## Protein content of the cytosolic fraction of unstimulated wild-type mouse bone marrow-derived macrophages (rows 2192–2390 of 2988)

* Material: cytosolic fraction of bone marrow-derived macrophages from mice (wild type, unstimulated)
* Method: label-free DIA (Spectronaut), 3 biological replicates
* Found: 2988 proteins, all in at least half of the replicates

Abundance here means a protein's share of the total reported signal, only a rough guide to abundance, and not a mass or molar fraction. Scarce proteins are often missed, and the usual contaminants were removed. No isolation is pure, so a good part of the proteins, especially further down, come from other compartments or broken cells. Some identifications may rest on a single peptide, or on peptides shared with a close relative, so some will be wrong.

2192. Exosc4 [Q921I9]; 14 ppm, usual location: cytoplasm and nucleus
2193. Acat1 [Q8QZT1]; 14 ppm, usual location: mitochondrion
2194. Stam [P70297]; 14 ppm, usual location: cytoplasm and early endosome membrane
2195. Gan [Q8CA72]; 14 ppm, usual location: cytoplasm and cytoskeleton
2196. Tbcel [Q8C5W3]; 14 ppm, usual location: cytoplasm and cytoskeleton
2197. Paip1 [Q8VE62]; 14 ppm, usual location: cytoplasm
2198. Gna13 [P27601]; 14 ppm, usual location: membrane and melanosome
2199. Cmtr1 [Q9DBC3]; 14 ppm, usual location: nucleus
2200. Vav3 [Q9R0C8]; 14 ppm
2201. Arih2 [Q9Z1K6]; 14 ppm, usual location: nucleus and cytoplasm
2202. Ubr1 [O70481]; 14 ppm, usual location: cytoplasm and cytosol
2203. Mvk [Q9R008]; 14 ppm, usual location: cytoplasm and peroxisome
2204. Akt2 [Q60823]; 14 ppm, usual location: cytoplasm and nucleus
2205. Tyw5 [A2RSX7]; 14 ppm
2206. Madd [Q80U28]; 14 ppm, usual location: cell membrane and cytoplasm
2207. P4ha1 [Q60715]; 14 ppm, usual location: endoplasmic reticulum
2208. Rabgef1 [Q9JM13]; 14 ppm, usual location: cytoplasm and early endosome
2209. Cd36 [Q08857]; 14 ppm, usual location: cell membrane and apical cell membrane
2210. Ube2h [P62257]; 14 ppm
2211. Tyro3 [P55144]; 14 ppm, usual location: cell membrane
2212. Acbd6 [Q9D061]; 14 ppm, usual location: cytoplasm and nucleus
2213. Gdpgp1 [Q3TLS3]; 14 ppm, usual location: cytoplasm
2214. Pcid2 [Q8BFV2]; 14 ppm, usual location: cytoplasm and nucleus
2215. Cog5 [Q8C0L8]; 14 ppm, usual location: cytoplasm and cytosol
2216. Ikbkb [O88351]; 14 ppm, usual location: cytoplasm and nucleus
2217. Hsbp1 [Q9CQZ1]; 14 ppm, usual location: nucleus
2218. Lamtor3 [O88653]; 14 ppm, usual location: late endosome membrane
2219. Fcgr3 [P08508]; 14 ppm, usual location: cell membrane
2220. Plaat3 [Q8R3U1]; 14 ppm, usual location: cell membrane and cytoplasm
2221. Dph2 [Q9CR25]; 14 ppm
2222. Sdha [Q8K2B3]; 14 ppm, usual location: mitochondrion
2223. Prkag1 [O54950]; 14 ppm
2224. Metap1 [Q8BP48]; 14 ppm, usual location: cytoplasm
2225. Pgghg [Q8BP56]; 13 ppm
2226. Slc2a1 [P17809]; 13 ppm, usual location: cell membrane and photoreceptor inner segment
2227. Klhl9 [Q6ZPT1]; 13 ppm
2228. Csnk1a1 [Q8BK63]; 13 ppm, usual location: cytoplasm and cytoskeleton
2229. Rrm2b [Q6PEE3]; 13 ppm, usual location: cytoplasm and nucleus
2230. Stk10 [O55098]; 13 ppm, usual location: cell membrane
2231. Zng1 [Q8VEH6]; 13 ppm, usual location: nucleus
2232. Cdc16 [Q8R349]; 13 ppm
2233. Ap1m1 [P35585]; 13 ppm, usual location: Golgi and cytoplasmic vesicle
2234. Ppp1r12a [Q9DBR7]; 13 ppm, usual location: cytoplasm and cytoskeleton
2235. Rfc3 [Q8R323]; 13 ppm, usual location: nucleus
2236. Minpp1 [Q9Z2L6]; 13 ppm, usual location: endoplasmic reticulum and secreted
2237. Galns [Q571E4]; 13 ppm, usual location: lysosome
2238. Homer3 [Q99JP6]; 13 ppm, usual location: cytoplasm and postsynaptic density
2239. Fbxo30 [Q8BJL1]; 13 ppm
2240. Dda1 [Q9D9Z5]; 13 ppm
2241. Ift27 [Q9D0P8]; 13 ppm, usual location: cell projection and cilium
2242. Parp10 [Q8CIE4]; 13 ppm, usual location: cytoplasm and nucleus
2243. Nos2 [P29477]; 13 ppm, usual location: cytoplasm and cytosol
2244. Gstt2 [Q61133]; 13 ppm, usual location: cytoplasm and cytosol
2245. Isg20 [Q9JL16]; 13 ppm, usual location: nucleus and nucleolus
2246. Pdpk1 [Q9Z2A0]; 13 ppm, usual location: cytoplasm and nucleus
2247. Dcun1d5 [Q9CXV9]; 13 ppm, usual location: nucleus and cytoplasm
2248. Vti1a [O89116]; 13 ppm, usual location: Golgi
2249. Xpo4 [Q9ESJ0]; 13 ppm, usual location: cytoplasm and nucleus
2250. Ankmy2 [Q3TPE9]; 13 ppm, usual location: cell projection and cilium
2251. Saal1 [Q9D2C2]; 13 ppm, usual location: nucleus
2252. Osbpl2 [Q8BX94]; 13 ppm, usual location: cytoplasm and cytosol
2253. Ciao3 [Q7TMW6]; 13 ppm
2254. Sh3bp2 [Q06649]; 13 ppm
2255. H2-Aa [P14434]; 13 ppm, usual location: membrane
2256. Gba1 [P17439]; 13 ppm, usual location: lysosome
2257. Ttc9c [Q810A3]; 13 ppm
2258. Nfkb1 [P25799]; 13 ppm, usual location: cytoplasm and nucleus
2259. Mtrex [Q9CZU3]; 13 ppm, usual location: nucleus and nucleoplasm
2260. Ppt1 [O88531]; 13 ppm, usual location: lysosome and secreted
2261. Nucb2 [P81117]; 13 ppm, usual location: cytoplasm and perikaryon
2262. Tubb2b [Q9CWF2]; 13 ppm, usual location: cytoplasm and cytoskeleton
2263. Mtmr12 [Q80TA6]; 13 ppm, usual location: cytoplasm and sarcoplasmic reticulum
2264. Ctla2b [P12400]; 13 ppm
2265. Itpk1 [Q8BYN3]; 13 ppm
2266. Ifih1 [Q8R5F7]; 13 ppm, usual location: cytoplasm and nucleus
2267. Dld [O08749]; 13 ppm, usual location: mitochondrion and nucleus
2268. Pkig [O70139]; 13 ppm
2269. Naip2 [Q9QUK4]; 13 ppm
2270. Brk1 [Q91VR8]; 13 ppm, usual location: cytoplasm and cytoskeleton
2271. Dnajc17 [Q91WT4]; 13 ppm, usual location: cytoplasm and nucleus
2272. Ppp4r3b [Q922R5]; 13 ppm, usual location: cytoplasm and cytoskeleton
2273. Atg4a [Q8C9S8]; 13 ppm, usual location: cytoplasm
2274. Txnl4a [P83877]; 13 ppm, usual location: nucleus
2275. Ptges3l [Q9D9A7]; 12 ppm
2276. Hnrnpul1 [Q8VDM6]; 12 ppm, usual location: nucleus
2277. Chaf1b [Q9D0N7]; 12 ppm, usual location: nucleus and cytoplasm
2278. Ppie [Q9QZH3]; 12 ppm, usual location: nucleus
2279. Grpel1 [Q99LP6]; 12 ppm, usual location: mitochondrion
2280. Ilrun [Q3TT38]; 12 ppm, usual location: cytoplasm and nucleus
2281. Rasal3 [Q8C2K5]; 12 ppm, usual location: cytoplasm and cell cortex
2282. Tbpl1 [P62340]; 12 ppm, usual location: cytoplasm and nucleus
2283. Mtmr3 [Q8K296]; 12 ppm, usual location: cytoplasm and cytosol
2284. Snap23 [O09044]; 12 ppm, usual location: cell membrane and synapse
2285. Dynll2 [Q9D0M5]; 12 ppm, usual location: cytoplasm and cytoskeleton
2286. Adgre1 [Q61549]; 12 ppm, usual location: cell membrane
2287. Rif1 [Q6PR54]; 12 ppm, usual location: nucleus and chromosome
2288. Chac2 [Q9CQG1]; 12 ppm, usual location: cytoplasm and cytosol
2289. Rnf214 [Q8BFU3]; 12 ppm
2290. Ube2e2 [Q91W82]; 12 ppm
2291. Tsen54 [Q8C2A2]; 12 ppm, usual location: nucleus and nucleolus
2292. Pdhb [Q9D051]; 12 ppm, usual location: mitochondrion
2293. Rin3 [P59729]; 12 ppm, usual location: cytoplasm and cytoplasmic vesicle
2294. Map3k20 [Q9ESL4]; 12 ppm, usual location: cytoplasm and nucleus
2295. Cab39l [Q9DB16]; 12 ppm
2296. N4bp1 [Q6A037]; 12 ppm, usual location: cytoplasm and cytosol
2297. Me2 [Q99KE1]; 12 ppm, usual location: mitochondrion
2298. Shcbp1 [Q9Z179]; 12 ppm, usual location: midbody and cytoplasm
2299. Q9CWU4 UPF0690 protein C1orf52 homolog; 12 ppm
2300. Arl8b [Q9CQW2]; 12 ppm, usual location: late endosome membrane and lysosome
2301. Acads [Q07417]; 12 ppm, usual location: mitochondrion
2302. Snx27 [Q3UHD6]; 12 ppm, usual location: early endosome membrane and cytoplasm
2303. Thtpa [Q8JZL3]; 12 ppm, usual location: cytoplasm
2304. Pdcd2 [P46718]; 12 ppm, usual location: nucleus
2305. Dnajb6 [O54946]; 12 ppm, usual location: cytoplasm and perinuclear region
2306. Fuom [Q8R2K1]; 12 ppm
2307. Myo1g [Q5SUA5]; 12 ppm, usual location: cell membrane and cell projection
2308. Trip10 [Q8CJ53]; 12 ppm, usual location: cytoplasm and cytoskeleton
2309. RtcA [Q9D7H3]; 12 ppm, usual location: nucleus and nucleoplasm
2310. Appl2 [Q8K3G9]; 12 ppm, usual location: early endosome membrane and nucleus
2311. Arcn1 [Q5XJY5]; 12 ppm, usual location: cytoplasm and Golgi
2312. Acot2 [Q9QYR9]; 12 ppm, usual location: mitochondrion
2313. Gstz1 [Q9WVL0]; 12 ppm, usual location: cytoplasm
2314. Usp38 [Q8BW70]; 12 ppm, usual location: cytoplasm and nucleus
2315. Rrp1 [P56183]; 12 ppm, usual location: nucleus and nucleolus
2316. Tatdn1 [Q6P8M1]; 12 ppm, usual location: nucleus
2317. Prune1 [Q8BIW1]; 12 ppm, usual location: cytoplasm and nucleus
2318. Tbc1d24 [Q3UUG6]; 12 ppm, usual location: cell membrane and cytoplasm
2319. Rcn2 [Q8BP92]; 12 ppm, usual location: endoplasmic reticulum
2320. Ppp2r2d [Q925E7]; 12 ppm, usual location: cytoplasm
2321. Ttc33 [Q9D6K7]; 12 ppm
2322. Epb41 [P48193]; 12 ppm, usual location: nucleus and cytoplasm
2323. Snx30 [Q8CE50]; 12 ppm, usual location: early endosome membrane
2324. Myo1e [E9Q634]; 12 ppm, usual location: cytoplasm and cell junction
2325. Prcp [Q7TMR0]; 12 ppm, usual location: lysosome
2326. Aamdc [Q8R0P4]; 12 ppm, usual location: cytoplasm
2327. Eftud2 [O08810]; 12 ppm, usual location: nucleus
2328. Nudt1 [P53368]; 12 ppm, usual location: cytoplasm and nucleus
2329. Asb6 [Q91ZU1]; 12 ppm, usual location: cytoplasm
2330. Akap13 [E9Q394]; 11 ppm, usual location: cytoplasm and cytosol
2331. Lyplal1 [Q3UFF7]; 11 ppm, usual location: cytoplasm and cytosol
2332. Cyb5r4 [Q3TDX8]; 11 ppm, usual location: endoplasmic reticulum
2333. Arsb [P50429]; 11 ppm, usual location: lysosome and cell surface
2334. Ins1 [P01325]; 11 ppm, usual location: secreted
2335. Hspa14 [Q99M31]; 11 ppm, usual location: cytoplasm and cytosol
2336. Nup155 [Q99P88]; 11 ppm, usual location: nucleus and nuclear pore complex
2337. Ptp4a2 [O70274]; 11 ppm, usual location: cell membrane and early endosome
2338. Dennd1b [Q3U1T9]; 11 ppm, usual location: cytoplasm and cytosol
2339. Cnpy3 [Q9DAU1]; 11 ppm, usual location: endoplasmic reticulum
2340. Tango2 [P54797]; 11 ppm, usual location: cytoplasm and mitochondrion
2341. Itprid2 [Q922B9]; 11 ppm, usual location: cytoplasm
2342. Ggact [Q923B0]; 11 ppm
2343. Aifm2 [Q8BUE4]; 11 ppm, usual location: lipid droplet and cell membrane
2344. Sptbn1 [Q62261]; 11 ppm, usual location: cytoplasm and cytoskeleton
2345. Timm13 [P62075]; 11 ppm, usual location: mitochondrion
2346. Prxl2b [Q9DB60]; 11 ppm, usual location: cytoplasm and cytosol
2347. Setd7 [Q8VHL1]; 11 ppm, usual location: nucleus and chromosome
2348. Nmi [O35309]; 11 ppm, usual location: cytoplasm and nucleus
2349. Napsa [O09043]; 11 ppm, usual location: secreted
2350. Cpsf3 [Q9QXK7]; 11 ppm, usual location: nucleus
2351. Plekho1 [Q9JIY0]; 11 ppm, usual location: cell membrane and nucleus
2352. Tep1 [P97499]; 11 ppm, usual location: nucleus and chromosome
2353. Snx20 [Q9D2Y5]; 11 ppm, usual location: early endosome membrane and cell membrane
2354. Llgl1 [Q80Y17]; 11 ppm, usual location: early endosome membrane and Golgi
2355. Rpl18a [P62717]; 11 ppm, usual location: cytoplasm
2356. Akt1s1 [Q9D1F4]; 11 ppm, usual location: cytoplasm and cytosol
2357. Sp100 [O35892]; 11 ppm, usual location: nucleus and pml body
2358. Cluh [Q5SW19]; 11 ppm, usual location: cytoplasm and cytoplasmic granule
2359. Dnajc9 [Q91WN1]; 11 ppm, usual location: nucleus and cytoplasm
2360. Vcpkmt [Q8C436]; 11 ppm, usual location: cytoplasm
2361. Epn1 [Q80VP1]; 11 ppm, usual location: cytoplasm and cell membrane
2362. Pcyt1a [P49586]; 11 ppm, usual location: cytoplasm and cytosol
2363. Esyt1 [Q3U7R1]; 11 ppm, usual location: endoplasmic reticulum and cell membrane
2364. Nes [Q6P5H2]; 11 ppm
2365. Gch1 [Q05915]; 11 ppm, usual location: cytoplasm and nucleus
2366. Rpl38 [Q9JJI8]; 11 ppm, usual location: cytoplasm
2367. Lamtor2 [Q9JHS3]; 11 ppm, usual location: late endosome membrane and lysosome
2368. Scrn3 [Q3TMH2]; 11 ppm
2369. Arfgap3 [Q9D8S3]; 11 ppm, usual location: cytoplasm and Golgi
2370. Stk38l [Q7TSE6]; 11 ppm, usual location: cytoplasm and cytoskeleton
2371. Abhd4 [Q8VD66]; 11 ppm
2372. Trmt11 [Q9CWH5]; 11 ppm, usual location: cytoplasm
2373. Zwint [Q9CQU5]; 11 ppm, usual location: nucleus and chromosome
2374. Pex5 [O09012]; 11 ppm, usual location: cytoplasm and cytosol
2375. Rab3d [P35276]; 11 ppm, usual location: cell membrane
2376. Scrn2 [Q8VCA8]; 11 ppm
2377. Ypel5 [P62700]; 11 ppm, usual location: nucleus and cytoplasm
2378. Arhgap22 [Q8BL80]; 11 ppm, usual location: cytoplasm and nucleus
2379. Crtc2 [Q3U182]; 11 ppm, usual location: cytoplasm and nucleus
2380. RTRAF [Q9CQE8]; 10 ppm, usual location: nucleus and cytoplasm
2381. Mycbp [Q9EQS3]; 10 ppm, usual location: cytoplasm and nucleus
2382. Tbc1d2 [B1AVH7]; 10 ppm, usual location: cytoplasm and cytoplasmic vesicle
2383. Ctdp1 [Q7TSG2]; 10 ppm, usual location: nucleus and cytoplasm
2384. Xylb [Q3TNA1]; 10 ppm
2385. Nptn [P97300]; 10 ppm, usual location: cell membrane and postsynaptic density
2386. Serpinb2 [P12388]; 10 ppm, usual location: cytoplasm and secreted
2387. Pura [P42669]; 10 ppm, usual location: nucleus
2388. Hmces [Q8R1M0]; 10 ppm, usual location: chromosome
2389. Trex1 [Q91XB0]; 10 ppm, usual location: nucleus and cytoplasm
2390. Irf7 [P70434]; 10 ppm, usual location: nucleus and cytoplasm